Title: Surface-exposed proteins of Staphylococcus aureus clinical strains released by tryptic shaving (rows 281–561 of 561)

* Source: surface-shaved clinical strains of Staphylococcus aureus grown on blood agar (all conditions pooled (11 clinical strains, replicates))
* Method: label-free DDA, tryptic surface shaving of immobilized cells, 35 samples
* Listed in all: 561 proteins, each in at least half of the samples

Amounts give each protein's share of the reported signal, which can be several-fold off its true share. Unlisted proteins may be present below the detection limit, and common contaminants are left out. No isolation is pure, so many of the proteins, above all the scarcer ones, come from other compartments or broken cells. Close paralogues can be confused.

281. pdp – Pyrimidine-nucleoside phosphorylase [Q2FEZ3] | 0.041%, seen in 32 of 35
282. SAUSA300_0535 – Putative pyridoxal phosphate-dependent acyltransferase [A0A0H2XJW8] | 0.041%, seen in 34 of 35
283. SAUSA300_2296 – Esterase-like protein [A0A0H2XI37] | 0.04%
284. SAUSA300_0618 – ABC transporter, substrate-binding protein [A0A0H2XI48] | 0.04%, seen in 34 of 35
285. uvrA – UvrABC system protein A [A0A0H2XF85] | 0.04%
286. glcB – PTS system glucoside-specific EIICBA component [Q2FDW8] | 0.04%
287. fruA – Mannitol-specific phosphotransferase enzyme IIA component [A0A0H2XDY2] | 0.04%
288. SAUSA300_0129 – Diacetyl reductase [(S)-acetoin forming] [A0A0H2XIT3] | 0.04%, seen in 29 of 35
289. murG – UDP-N-acetylglucosamine--N-acetylmuramyl-(pentapeptide) pyrophosphoryl-undecaprenol N-acetylglucosamine transferase [Q2FH20] | 0.04%, seen in 34 of 35
290. SAUSA300_2343 – nitrate reductase (quinone) [A0A0H2XEE7] | 0.039%, seen in 32 of 35
291. SAUSA300_0688 – Oxidoreductase, aldo/keto reductase family [A0A0H2XG74] | 0.038%, seen in 33 of 35
292. femA – Aminoacyltransferase FemA [A0A0H2XGV7] | 0.038%
293. fumC – Fumarate hydratase class II [A0A0H2XEK9] | 0.037%, seen in 34 of 35
294. dnaA – Chromosomal replication initiator protein DnaA [Q2FKQ5] | 0.037%, seen in 34 of 35
295. dat – D-alanine aminotransferase [A0A0H2XHU6] | 0.037%, seen in 31 of 35
296. katA – Catalase [Q2FH99] | 0.037%
297. SAUSA300_0716 – Ribonucleoside-diphosphate reductase [A0A0H2XES4] | 0.036%
298. SAUSA300_1003 – Uncharacterized protein [A0A0H2XJD9] | 0.036%, seen in 34 of 35
299. ahpC – Alkyl hydroperoxide reductase C [Q2FJN4] | 0.035%, seen in 34 of 35
300. SAUSA300_2130 – Probable uridylyltransferase SAUSA300_2130 [Q2FEW1] | 0.035%
301. vga – ABC transporter, ATP-binding protein [A0A0H2XGI4] | 0.035%, seen in 29 of 35
302. SAUSA300_1070 – Acetyltransferase, GNAT family [A0A0H2XHJ3] | 0.035%
303. SAUSA300_2235 – Iron compound ABC transporter, iron compound-binding protein [A0A0H2XFG0] | 0.035%
304. SAUSA300_0822 – Iron-sulfur cluster assembly SufBD family protein SAUSA300_0822 [Q2FIF6] | 0.035%
305. pbp3 – Penicillin-binding protein 3 [A0A0H2XJ39] | 0.034%, seen in 33 of 35
306. gtaB – UTP--glucose-1-phosphate uridylyltransferase [Q2FE05] | 0.034%, seen in 33 of 35
307. SAUSA300_1974 – Uncharacterized leukocidin-like protein 1 [Q2FFA3] | 0.034%
308. gcvPA – Probable glycine dehydrogenase (decarboxylating) subunit 1 [Q2FGI6] | 0.034%, seen in 33 of 35
309. lyrA – Lysostaphin resistance protein A [Q2FEG1] | 0.034%
310. fabF – 3-oxoacyl-[acyl-carrier-protein] synthase 2 [A0A0H2XJF4] | 0.034%
311. purC – Phosphoribosylaminoimidazole-succinocarboxamide synthase [Q2FI12] | 0.033%, seen in 33 of 35
312. cshB – DEAD-box ATP-dependent RNA helicase CshB [A0A0H2XIF9] | 0.033%, seen in 34 of 35
313. tpiA – Triosephosphate isomerase [Q2FIL9] | 0.032%
314. SAUSA300_0601 – Hydrolase, alpha/beta hydrolase fold family [A0A0H2XGG7] | 0.032%, seen in 34 of 35
315. SAUSA300_1788 – Gas vesicle protein-protein [A0A0H2XJW7] | 0.032%
316. mnmA – tRNA-specific 2-thiouridylase MnmA [Q2FGA5] | 0.032%
317. rnj1 – Ribonuclease J 1 [Q2FHZ1] | 0.032%
318. coaBC – Coenzyme A biosynthesis bifunctional protein CoaBC [A0A0H2XFW7] | 0.031%
319. aspS – Aspartate--tRNA ligase [Q2FG97] | 0.031%
320. arcC2 – Carbamate kinase 2 [Q2FDM7] | 0.031%, seen in 33 of 35
321. SAUSA300_1856 – DJ-1/PfpI domain-containing protein [A0A0H2XHR8] | 0.031%, seen in 32 of 35
322. SAUSA300_0518 – YacP-like NYN domain protein [A0A0H2XF92] | 0.031%, seen in 34 of 35
323. mutL – DNA mismatch repair protein MutL [Q2FHE2] | 0.029%
324. recA – Protein RecA [A0A0H2XFW9] | 0.029%, seen in 34 of 35
325. rpsT – Small ribosomal subunit protein bS20 [Q2FGD8] | 0.028%
326. rho – Transcription termination factor Rho [A0A0H2XGJ3] | 0.028%, seen in 32 of 35
327. spxA – Global transcriptional regulator Spx [A0A0H2XFF6] | 0.027%, seen in 30 of 35
328. SAUSA300_2315 – Uncharacterized lipoprotein SAUSA300_2315 [Q2FEC8] | 0.027%, seen in 32 of 35
329. sdhA – succinate dehydrogenase [A0A0H2XHU1] | 0.027%, seen in 33 of 35
330. ilvE – Branched-chain-amino-acid aminotransferase [A0A0H2XIS2] | 0.027%, seen in 33 of 35
331. tyrS – Tyrosine--tRNA ligase [Q2FG09] | 0.027%
332. fabH – Beta-ketoacyl-[acyl-carrier-protein] synthase III [Q2FI93] | 0.027%
333. radA – DNA repair protein RadA [A0A0H2XI63] | 0.026%, seen in 34 of 35
334. SAUSA300_0230 – Putative membrane protein [A0A0H2XIH0] | 0.026%, seen in 32 of 35
335. spsB – Signal peptidase I [A0A0H2XEA7] | 0.026%, seen in 34 of 35
336. SAUSA300_0377 – Putative lipoprotein [A0A0H2XHE2] | 0.026%
337. rsbU – Sigma-B regulation protein [A0A0H2XH68] | 0.026%, seen in 32 of 35
338. rocD – Ornithine aminotransferase [A0A0H2XIK4] | 0.026%, seen in 31 of 35
339. hutI – Imidazolonepropionase [Q2FEG6] | 0.025%
340. accD – Acetyl-coenzyme A carboxylase carboxyl transferase subunit beta [Q2FG37] | 0.025%
341. SAUSA300_0982 – DUF697 domain-containing protein [A0A0H2XEX3] | 0.025%
342. SAUSA300_2643 – Putative chromosome partioning protein, ParB family [A0A0H2XG42] | 0.024%
343. SAUSA300_1285 – ABC transporter, ATP-binding protein [A0A0H2XGG6] | 0.024%
344. acsA – Putative long chain fatty acid-CoA ligase VraA [A0A0H2XH26] | 0.024%, seen in 30 of 35
345. pyrD – Dihydroorotate dehydrogenase (quinone) [A0A0H2XFW6] | 0.024%, seen in 30 of 35
346. coaE – Dephospho-CoA kinase [Q2FG49] | 0.024%, seen in 33 of 35
347. SAUSA300_2094 – EVE domain-containing protein [A0A0H2XHA0] | 0.023%, seen in 32 of 35
348. dabA – Probable inorganic carbon transporter subunit DabA [Q2FJI9] | 0.023%
349. rpoZ – DNA-directed RNA polymerase subunit omega [Q2FHM8] | 0.023%
350. gudB – Glutamate dehydrogenase [A0A0H2XHC2] | 0.023%, seen in 32 of 35
351. SAUSA300_0995 – Dihydrolipoamide acetyltransferase component of pyruvate dehydrogenase complex [A0A0H2XJG3] | 0.023%
352. SAUSA300_1570 – Peptidase, U32 family [A0A0H2XFF2] | 0.023%, seen in 31 of 35
353. pyrG – CTP synthase [Q2FF01] | 0.022%, seen in 30 of 35
354. asd – Aspartate-semialdehyde dehydrogenase [A0A0H2XJP5] | 0.022%, seen in 29 of 35
355. SAUSA300_0630 – ABC transporter, ATP-binding protein [A0A0H2XKC5] | 0.022%, seen in 29 of 35
356. cysK – Cysteine synthase [A0A0H2XFQ3] | 0.022%, seen in 28 of 35
357. gpsB – Cell cycle protein GpsB [Q2FGZ4] | 0.021%, seen in 33 of 35
358. SAUSA300_0538 – Uncharacterized epimerase/dehydratase SAUSA300_0538 [Q2FJ87] | 0.021%, seen in 32 of 35
359. SAUSA300_2483 – 3-hydroxy-3-methylglutaryl coenzyme A reductase [A0A0H2XH90] | 0.021%, seen in 29 of 35
360. SAUSA300_1318 – DegV family protein [A0A0H2XI23] | 0.021%, seen in 33 of 35
361. SAUSA300_1464 – Dihydrolipoamide acetyltransferase component of pyruvate dehydrogenase complex [A0A0H2XG76] | 0.021%
362. oppD – Oligopeptide ABC transporter, ATP-binding protein [A0A0H2XJ10] | 0.02%, seen in 32 of 35
363. rplI – Large ribosomal subunit protein bL9 [Q2FKP1] | 0.02%, seen in 34 of 35
364. SAUSA300_0704 – ABC transporter, ATP-binding protein [A0A0H2XIP2] | 0.02%
365. prfA – Peptide chain release factor 1 [Q2FF10] | 0.02%
366. gnd – 6-phosphogluconate dehydrogenase, decarboxylating [A0A0H2XGG1] | 0.02%, seen in 32 of 35
367. nfo – Probable endonuclease 4 [Q2FGG6] | 0.02%
368. SAUSA300_1536 – Threonylcarbamoyladenosine tRNA methylthiotransferase MtaB [A0A0H2XEL8] | 0.019%, seen in 24 of 35
369. hlgA – Gamma-hemolysin component A [A0A0H2XIG9] | 0.019%
370. sepF – Cell division protein SepF [Q2FHP8] | 0.019%, seen in 26 of 35
371. SAUSA300_1491 – Proline dipeptidase [A0A0H2XHB5] | 0.019%, seen in 31 of 35
372. guaC – GMP reductase [Q2FH96] | 0.018%, seen in 34 of 35
373. polC – DNA polymerase III PolC-type [Q2FHH4] | 0.018%
374. SAUSA300_1906 – Putative adhesin domain-containing protein [A0A0H2XF63] | 0.018%, seen in 31 of 35
375. SAUSA300_1884 – CamS sex pheromone cAM373 [A0A0H2XG95] | 0.018%
376. menB – 1,4-dihydroxy-2-naphthoyl-CoA synthase [A0A0H2XH50] | 0.017%, seen in 27 of 35
377. glk – Glucokinase [A0A0H2XFM4] | 0.017%, seen in 29 of 35
378. lysS – Lysine--tRNA ligase [Q2FJC3] | 0.017%, seen in 29 of 35
379. SAUSA300_1797 – Uncharacterized protein [A0A0H2XKH0] | 0.017%, seen in 32 of 35
380. rlmN – Probable dual-specificity RNA methyltransferase RlmN [Q2FHM0] | 0.017%, seen in 34 of 35
381. SAUSA300_1304 – Uncharacterized protein [A0A0H2XH40] | 0.017%, seen in 33 of 35
382. SAUSA300_0655 – Probable transcriptional regulatory protein SAUSA300_0655 [Q2FIX0] | 0.017%
383. trmFO – Methylenetetrahydrofolate--tRNA-(uracil-5-)-methyltransferase TrmFO [Q2FHI7] | 0.017%, seen in 28 of 35
384. cdr – Coenzyme A disulfide reductase [Q2FIA5] | 0.017%
385. nagD – Acid sugar phosphatase [Q2FIE5] | 0.016%, seen in 31 of 35
386. cmk – (d)CMP kinase [A0A0H2XGA5] | 0.016%, seen in 33 of 35
387. infC – Translation initiation factor IF-3 [Q2FG56] | 0.016%, seen in 31 of 35
388. greA – Transcription elongation factor GreA [Q2FGB6] | 0.015%
389. purK – N5-carboxyaminoimidazole ribonucleotide synthase [A0A0H2XEX9] | 0.015%
390. rluB – Pseudouridine synthase [A0A0H2XGY5] | 0.015%, seen in 31 of 35
391. arcB – Ornithine carbamoyltransferase [A0A0H2XIV7] | 0.015%
392. tagB – Teichoic acid biosynthesis protein B [A0A0H2XHY7] | 0.014%
393. grpE – Protein GrpE [Q2FGE2] | 0.014%, seen in 31 of 35
394. metK – S-adenosylmethionine synthase [Q2FFV6] | 0.014%
395. pth – Peptidyl-tRNA hydrolase [Q2FJD9] | 0.014%
396. SAUSA300_0841 – FAD/NAD(P)-binding domain-containing protein [A0A0H2XK09] | 0.014%, seen in 28 of 35
397. emp – Extracellular matrix protein-binding protein emp [Q2FIK4] | 0.014%, seen in 30 of 35
398. rplY – Large ribosomal subunit protein bL25 [Q2FJE0] | 0.014%, seen in 24 of 35
399. pxpA – 5-oxoprolinase subunit A [Q2FGC1] | 0.014%, seen in 34 of 35
400. xpt – Xanthine phosphoribosyltransferase [Q2FJM8] | 0.014%, seen in 23 of 35
401. SAUSA300_1728 – Oxidoreductase, aldo/keto reductase family [A0A0H2XII4] | 0.013%, seen in 34 of 35
402. SAUSA300_0486 – Polyribonucleotide nucleotidyltransferase [A0A0H2XEG5] | 0.013%, seen in 31 of 35
403. SAUSA300_0717 – ribonucleoside-diphosphate reductase [A0A0H2XI26] | 0.013%, seen in 33 of 35
404. SAUSA300_1800 – Ribosomal large subunit pseudouridine synthase, RluD subfamily [A0A0H2XGV5] | 0.013%, seen in 33 of 35
405. alaS – Alanine--tRNA ligase [Q2FGA8] | 0.013%, seen in 33 of 35
406. SAUSA300_2021 – S1 RNA binding domain protein [A0A0H2XFU0] | 0.013%, seen in 33 of 35
407. efp – Elongation factor P [Q2FGJ3] | 0.013%, seen in 29 of 35
408. folP – Dihydropteroate synthase [A0A0H2XK99] | 0.013%, seen in 31 of 35
409. sirA – Iron compound ABC transporter, iron compound-binding protein SirA [A0A0H2XHK0] | 0.013%, seen in 34 of 35
410. glnA – Glutamine synthetase [A0A0H2XHM8] | 0.013%, seen in 30 of 35
411. nusA – Transcription termination/antitermination protein NusA [A0A0H2XEX6] | 0.013%, seen in 29 of 35
412. SAUSA300_1006 – UPF0637 protein SAUSA300_1006 [Q2FHX4] | 0.012%, seen in 32 of 35
413. secF – Multifunctional fusion protein [A0A0H2XF56] | 0.012%, seen in 34 of 35
414. metB – Cystathionine gamma-synthase [A0A0H2XFF8] | 0.012%, seen in 33 of 35
415. SAUSA300_0508 – Excinuclease ABC subunit B [A0A0H2XEU5] | 0.012%, seen in 34 of 35
416. SAUSA300_1450 – Oxidoreductase, aldo/keto reductase family [A0A0H2XIY8] | 0.012%, seen in 28 of 35
417. ndk – Nucleoside diphosphate kinase [Q2FGX3] | 0.012%, seen in 28 of 35
418. ftsK – DNA translocase FtsK [A0A0H2XHM5] | 0.012%, seen in 33 of 35
419. uvrB – UvrABC system protein B [A0A0H2XGZ8] | 0.011%, seen in 33 of 35
420. dnaX – DNA polymerase III subunit gamma/tau [A0A0H2XIT2] | 0.011%, seen in 29 of 35
421. gatC – Aspartyl/glutamyl-tRNA(Asn/Gln) amidotransferase subunit C [Q2FFJ4] | 0.011%, seen in 25 of 35
422. pepS – Aminopeptidase PepS [A0A0H2XI24] | 0.011%, seen in 34 of 35
423. pta – Phosphate acetyltransferase [A0A0H2XHL4] | 0.011%, seen in 29 of 35
424. ddh – D-lactate dehydrogenase [A0A0H2XH62] | 0.011%, seen in 27 of 35
425. glyQS – Glycine--tRNA ligase [Q2FGF8] | 0.011%
426. mnmG – tRNA uridine 5-carboxymethylaminomethyl modification enzyme MnmG [Q2FDE9] | 0.011%, seen in 29 of 35
427. SAUSA300_2378 – Uncharacterized protein [A0A0H2XIB2] | 0.011%, seen in 32 of 35
428. uppS – Isoprenyl transferase [A0A0H2XGF2] | 0.011%, seen in 18 of 35
429. purH – Bifunctional purine biosynthesis protein PurH [Q2FI05] | 0.011%
430. opuCc – Glycine betaine/carnitine/choline ABC transporter [A0A0H2XIQ0] | 0.011%
431. SAUSA300_1224 – Uncharacterized protein [A0A0H2XGG4] | 0.011%, seen in 32 of 35
432. SAUSA300_1449 – MutT/nudix family protein [A0A0H2XHE8] | 0.011%, seen in 32 of 35
433. fhuA – Ferrichrome transport ATP-binding protein fhuA [A0A0H2XEK5] | 0.011%, seen in 31 of 35
434. SAUSA300_1112 – Protein phosphatase 2C domain protein [A0A0H2XF73] | 0.01%, seen in 31 of 35
435. udk – Uridine kinase [Q2FGB5] | 0.01%, seen in 24 of 35
436. SAUSA300_1229 – Hydrolase, haloacid dehalogenase-like family [A0A0H2XJP7] | 0.01%, seen in 30 of 35
437. purM – Phosphoribosylformylglycinamidine cyclo-ligase [Q2FI07] | 0.0099%, seen in 31 of 35
438. murP – PTS system MurNAc-GlcNAc-specific EIIBC component [Q2FK70] | 0.0098%, seen in 33 of 35
439. isdH – Iron-regulated surface determinant protein H [Q2FG07] | 0.0097%, seen in 21 of 35
440. SAUSA300_1909 – Thioredoxin family protein [A0A0H2XEY2] | 0.0096%, seen in 25 of 35
441. dacA – Diadenylate cyclase [A0A0H2XIU4] | 0.0094%, seen in 31 of 35
442. betA – Oxygen-dependent choline dehydrogenase [Q2FDP9] | 0.0094%
443. trpS – Tryptophan--tRNA ligase [A0A0H2XGX6] | 0.0093%, seen in 31 of 35
444. SAUSA300_1460 – Peptidase, M20/M25/M40 family [A0A0H2XFJ9] | 0.0092%, seen in 26 of 35
445. def – Peptide deformylase [A0A0H2XIK0] | 0.0092%, seen in 32 of 35
446. nrdR – Transcriptional repressor NrdR [Q2FG51] | 0.0089%, seen in 32 of 35
447. scrB – Sucrose-6-phosphate hydrolase [A0A0H2XJW3] | 0.0088%, seen in 22 of 35
448. ldh1 – L-lactate dehydrogenase 1 [Q2FK29] | 0.0088%, seen in 30 of 35
449. glmU – Bifunctional protein GlmU [Q2FJE2] | 0.0088%, seen in 28 of 35
450. SAUSA300_0649 – DUF47 domain-containing protein [A0A0H2XED3] | 0.0087%
451. SAUSA300_1688 – Phenylalanyl-tRNA synthetase (Beta subunit) [A0A0H2XIH7] | 0.0084%, seen in 23 of 35
452. dltA – D-alanine--D-alanyl carrier protein ligase [Q2FIE3] | 0.0083%, seen in 25 of 35
453. tagH – Teichoic acids export ATP-binding protein TagH [Q2FJ01] | 0.0083%, seen in 33 of 35
454. adk – Adenylate kinase [A0A0H2XH09] | 0.0083%, seen in 32 of 35
455. recF – DNA replication and repair protein RecF [Q2FKQ2] | 0.0082%, seen in 34 of 35
456. fnbB – Fibronectin-binding protein B [A0A0H2XKG3] | 0.008%, seen in 24 of 35
457. gpsA – Glycerol-3-phosphate dehydrogenase [NAD(P)+] [Q2FGW8] | 0.008%
458. tmk – Thymidylate kinase [Q2FJG0] | 0.0079%, seen in 30 of 35
459. SAUSA300_2579 – N-acetylmuramoyl-L-alanine amidase domain protein [A0A0H2XI01] | 0.0076%, seen in 25 of 35
460. SAUSA300_1090 – Pseudouridine synthase [A0A0H2XIW5] | 0.0076%, seen in 31 of 35
461. SAUSA300_0637 – Dihydroxyacetone kinase, DhaL subunit [A0A0H2XFB7] | 0.0074%, seen in 33 of 35
462. ybaK – Cys-tRNA(Pro)/Cys-tRNA(Cys) deacylase [A0A0H2XIY2] | 0.0074%, seen in 28 of 35
463. modA – Molybdenum ABC transporter, molybdenum-binding protein ModA [A0A0H2XGY9] | 0.0074%, seen in 31 of 35
464. polA – DNA polymerase I [A0A0H2XGR4] | 0.0073%, seen in 28 of 35
465. moaE – Molybdopterin converting factor, subunit 2 [A0A0H2XJJ5] | 0.007%
466. SAUSA300_2258 – Putative formate dehydrogenase SAUSA300_2258 [Q2FEI5] | 0.0069%, seen in 33 of 35
467. fbp – Fructose-1,6-bisphosphatase class 3 [Q2FDY9] | 0.0068%, seen in 29 of 35
468. rplX – Large ribosomal subunit protein uL24 [Q2FEQ0] | 0.0068%, seen in 30 of 35
469. SAUSA300_0277 – Putative staphyloxanthin biosynthesis protein [A0A0H2XFX2] | 0.0066%, seen in 28 of 35
470. SAUSA300_0356 – Cyclase family protein [A0A0H2XFA3] | 0.0066%, seen in 34 of 35
471. SAUSA300_1793 – Calcineurin-like phosphoesterase domain-containing protein [A0A0H2XFI3] | 0.0065%, seen in 34 of 35
472. metS – Methionine--tRNA ligase [A0A0H2XID2] | 0.0064%, seen in 28 of 35
473. SAUSA300_0247 – Putative teichoic acid biosynthesis protein B [A0A0H2XHX1] | 0.0064%, seen in 31 of 35
474. dapH – 2,3,4,5-tetrahydropyridine-2,6-dicarboxylate N-acetyltransferase [Q2FH41] | 0.0064%, seen in 29 of 35
475. esxA – Type VII secretion system extracellular protein A [A0A0H2XI99] | 0.0063%, seen in 29 of 35
476. walK – Sensor protein kinase WalK [Q2FKN7] | 0.0063%, seen in 34 of 35
477. SAUSA300_2287 – Putative membrane protein [A0A0H2XI61] | 0.0062%, seen in 30 of 35
478. accC – Acetyl-CoA carboxylase, biotin carboxylase [A0A0H2XHF5] | 0.0062%, seen in 27 of 35
479. SAUSA300_0385 – General stress protein 17M-like domain-containing protein [A0A0H2XJ55] | 0.0062%, seen in 21 of 35
480. hsdM – site-specific DNA-methyltransferase (adenine-specific) [A0A0H2XJM2] | 0.0058%, seen in 23 of 35
481. murD – UDP-N-acetylmuramoylalanine--D-glutamate ligase [Q2FHQ4] | 0.0057%, seen in 25 of 35
482. SAUSA300_1465 – 2-oxoisovalerate dehydrogenase, E1 component, beta subunit [A0A0H2XEF1] | 0.0057%, seen in 30 of 35
483. ftnA – Bacterial non-heme ferritin [Q2FFK2] | 0.0056%, seen in 24 of 35
484. smc – Chromosome partition protein Smc [A0A0H2XG00] | 0.0056%, seen in 34 of 35
485. nusG – Transcription termination/antitermination protein NusG [A0A0H2XEI4] | 0.0056%, seen in 27 of 35
486. gpmI – 2,3-bisphosphoglycerate-independent phosphoglycerate mutase [A0A0H2XHC4] | 0.0055%, seen in 22 of 35
487. SAUSA300_0089 – tRNA-dihydrouridine synthase [A0A0H2XGZ4] | 0.0052%, seen in 30 of 35
488. SAUSA300_0777 – Cold shock protein CspA [A0A0H2XII8] | 0.0052%, seen in 20 of 35
489. rpsO – Small ribosomal subunit protein uS15 [Q2FHG5] | 0.0051%, seen in 24 of 35
490. fda – Fructose-bisphosphate aldolase class 1 [Q2FDQ4] | 0.005%, seen in 23 of 35
491. pknB – non-specific serine/threonine protein kinase [A0A0H2XGG5] | 0.005%, seen in 29 of 35
492. hrtA – Putative hemin import ATP-binding protein HrtA [Q2FED7] | 0.0049%, seen in 26 of 35
493. SAUSA300_1171 – Peptidase M16 C-terminal domain-containing protein [A0A0H2XFU3] | 0.0049%, seen in 27 of 35
494. walR – Transcriptional regulatory protein WalR [Q2FKN8] | 0.0048%, seen in 31 of 35
495. SAUSA300_2083 – Acetyltransferase, GNAT family [A0A0H2XDE9] | 0.0048%, seen in 21 of 35
496. SAUSA300_0145 – Phosphonate ABC transporter, phosphonate-binding protein [A0A0H2XKE4] | 0.0048%, seen in 34 of 35
497. SAUSA300_1585 – THIF-type NAD/FAD binding fold domain-containing protein [A0A0H2XIF3] | 0.0048%, seen in 31 of 35
498. folE2 – GTP cyclohydrolase FolE2 [Q2FJ74] | 0.0046%, seen in 23 of 35
499. efb – Fibrinogen-binding protein [A0A0H2XIH9] | 0.0045%, seen in 21 of 35
500. menD – 2-succinyl-5-enolpyruvyl-6-hydroxy-3-cyclohexene-1-carboxylate synthase [Q2FI34] | 0.0045%, seen in 32 of 35
501. thiD – Phosphomethylpyrimidine kinase [A0A0H2XGZ0] | 0.0045%, seen in 33 of 35
502. SAUSA300_1975 – Uncharacterized leukocidin-like protein 2 [Q2FFA2] | 0.0044%, seen in 22 of 35
503. srtA – Sortase [A0A0H2XJ22] | 0.0044%, seen in 29 of 35
504. SAUSA300_1238 – UPF0291 protein SAUSA300_1238 [A0A0H2XG55] | 0.0043%, seen in 23 of 35
505. nadE – NH(3)-dependent NAD(+) synthetase [Q2FFI3] | 0.0042%, seen in 20 of 35
506. SAUSA300_2328 – DUF4889 domain-containing protein [A0A0H2XJ64] | 0.0042%, seen in 26 of 35
507. SAUSA300_0598 – Putative iron compound ABC transporter, iron compound-binding protein [A0A0H2XHC8] | 0.004%, seen in 30 of 35
508. hprK – HPr kinase/phosphorylase [Q2FIN3] | 0.004%, seen in 21 of 35
509. SAUSA300_0248 – Putative teichoic acid biosynthesis protein F [A0A0H2XKA0] | 0.0039%, seen in 21 of 35
510. moeA – Molybdopterin molybdenumtransferase [A0A0H2XF86] | 0.0037%, seen in 29 of 35
511. pepF – Oligoendopeptidase F [A0A0H2XIW1] | 0.0037%, seen in 21 of 35
512. SAUSA300_0274 – Uncharacterized protein [A0A0H2XDX3] | 0.0037%, seen in 23 of 35
513. queH – Epoxyqueuosine reductase QueH [A0A0H2XIP6] | 0.0037%, seen in 33 of 35
514. hemE – Uroporphyrinogen decarboxylase [Q2FFR2] | 0.0036%, seen in 25 of 35
515. chdC – Coproheme decarboxylase [Q2FJ56] | 0.0036%, seen in 29 of 35
516. parE – DNA topoisomerase 4 subunit B [A0A0H2XFT3] | 0.0035%, seen in 20 of 35
517. truB – tRNA pseudouridine synthase B [Q2FHG7] | 0.0034%, seen in 34 of 35
518. deoB – Phosphopentomutase [Q2FKC0] | 0.0033%, seen in 22 of 35
519. thrC – Threonine synthase [A0A0H2XH24] | 0.0033%, seen in 22 of 35
520. SAUSA300_0857 – Putative peptidyl-prolyl cis-trans isomerase [Q2FIC1] | 0.0033%, seen in 22 of 35
521. SAUSA300_0980 – Putative membrane protein [A0A0H2XHX8] | 0.0033%, seen in 20 of 35
522. SAUSA300_1916 – Aminotransferase [A0A0H2XJK0] | 0.0032%, seen in 21 of 35
523. SAUSA300_1742 – Lipoprotein [A0A0H2XFX0] | 0.0029%, seen in 26 of 35
524. SAUSA300_1226 – Homoserine dehydrogenase [A0A0H2XHR4] | 0.0029%, seen in 21 of 35
525. leuS – Leucine--tRNA ligase [Q2FFY0] | 0.0029%, seen in 26 of 35
526. folC – Folylpolyglutamate synthase [A0A0H2XDV3] | 0.0027%, seen in 19 of 35
527. pyrB – Aspartate carbamoyltransferase catalytic subunit [Q2FHN8] | 0.0027%, seen in 25 of 35
528. lepA – Elongation factor 4 [Q2FGD9] | 0.0026%, seen in 23 of 35
529. SAUSA300_2639 – Cold shock protein CspA [A0A0H2XH55] | 0.0025%, seen in 20 of 35
530. hslO – 33 kDa chaperonin [Q2FJC9] | 0.0025%, seen in 28 of 35
531. lacA – Galactose-6-phosphate isomerase subunit LacA [Q2FET7] | 0.0025%, seen in 20 of 35
532. pgcA – Phosphoglucomutase [Q2FE11] | 0.0025%, seen in 23 of 35
533. SAUSA300_pUSA030034 – Actin-like protein N-terminal domain-containing protein [A0A0H2XJI5] | 0.0024%, seen in 21 of 35
534. deoD – Purine nucleoside phosphorylase DeoD-type [A0A0H2XEF6] | 0.0024%, seen in 26 of 35
535. msrR – Peptide methionine sulfoxide reductase regulator MsrR [A0A0H2XFY1] | 0.0024%, seen in 20 of 35
536. SAUSA300_2255 – Monooxygenase family protein [A0A0H2XIU2] | 0.0024%, seen in 27 of 35
537. SAUSA300_1652 – UspA domain-containing protein [A0A0H2XFW2] | 0.0022%, seen in 18 of 35
538. pheT – Phenylalanine--tRNA ligase beta subunit [Q2FHU2] | 0.0022%, seen in 20 of 35
539. SAUSA300_1648 – Putative NADP-dependent malic enzyme [A0A0H2XH21] | 0.0022%, seen in 25 of 35
540. SAUSA300_0219 – Putative iron compound A C transporter, iron compound-binding protein [A0A0H2XH19] | 0.0022%, seen in 26 of 35
541. cbf1 – Cmp-binding-factor 1 [A0A0H2XHZ3] | 0.0021%, seen in 18 of 35
542. mvk – mevalonate kinase [A0A0H2XHE9] | 0.0018%, seen in 22 of 35
543. arcC1 – Carbamate kinase 1 [Q2FHR7] | 0.0018%, seen in 20 of 35
544. SAUSA300_0552 – Bacillithiol biosynthesis deacetylase BshB2 [A0A0H2XIE3] | 0.0016%, seen in 23 of 35
545. hlgB – Gamma-hemolysin component B [A0A0H2XH48] | 0.0016%, seen in 19 of 35
546. epiF – Lantibiotic epidermin immunity protein F [A0A0H2XGC6] | 0.0016%, seen in 21 of 35
547. vraR – DNA-binding response regulator [A0A0H2XGC9] | 0.0015%, seen in 21 of 35
548. gltX – Glutamate--tRNA ligase [Q2FJB2] | 0.0014%, seen in 24 of 35
549. SAUSA300_0234 – nitric oxide dioxygenase [A0A0H2XKK6] | 0.0014%, seen in 23 of 35
550. SAUSA300_1702 – Cell wall surface anchor family protein [A0A0H2XG01] | 0.0013%, seen in 19 of 35
551. SAUSA300_0177 – Acyl-CoA dehydrogenase [A0A0H2XHB0] | 0.0012%, seen in 26 of 35
552. SAUSA300_0825 – Probable nitronate monooxygenase [Q2FIF3] | 0.0011%, seen in 20 of 35
553. SAUSA300_0702 – Urea amidolyase-related protein [A0A0H2XHY6] | 0.001%, seen in 20 of 35
554. SAUSA300_0203 – Putative lipoprotein [A0A0H2XIF6] | 0.001%, seen in 19 of 35
555. glpQ – Glycerophosphoryl diester phosphodiesterase [A0A0H2XHP4] | 0.00099%, seen in 19 of 35
556. lacD – Tagatose 1,6-diphosphate aldolase [Q2FEU0] | 0.0009%, seen in 19 of 35
557. topA – DNA topoisomerase 1 [Q2FHI8] | 0.00086%, seen in 21 of 35
558. lytR – Transcriptional regulatory protein LytR [Q2FK09] | 0.00084%, seen in 24 of 35
559. sdaAA – L-serine dehydratase [A0A0H2XIJ0] | 0.00068%, seen in 22 of 35
560. lacB – Galactose-6-phosphate isomerase subunit LacB [Q2FET8] | 0.00058%, seen in 20 of 35
561. sle1 – N-acetylmuramoyl-L-alanine amidase sle1 [Q2FJH7] | 0.00038%, seen in 18 of 35